## I79_022973 Heat shock cognate 71 kDa protein in Cricetulus griseus

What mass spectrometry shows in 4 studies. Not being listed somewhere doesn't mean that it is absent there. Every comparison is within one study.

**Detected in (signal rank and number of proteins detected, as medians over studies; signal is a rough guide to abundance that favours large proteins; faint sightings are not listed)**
• CHO-K1 cells [no. 1300 of 4400 (3 studies, 590 to 3000)]
• CHO-K1GS cells [no. 2800 of 4700 (1 study)]

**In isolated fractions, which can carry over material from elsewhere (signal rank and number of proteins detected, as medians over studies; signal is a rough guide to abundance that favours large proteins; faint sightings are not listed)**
• CHO cells, subcellular fractions pooled [no. 350 of 4600 (1 study)]

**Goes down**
• temperature shift to 31 °C (24 h after shift) vs 37 °C control — monoclonal antibody-producing CHO-K1 cells grown in serum-free suspension culture — 1.7× (n=3)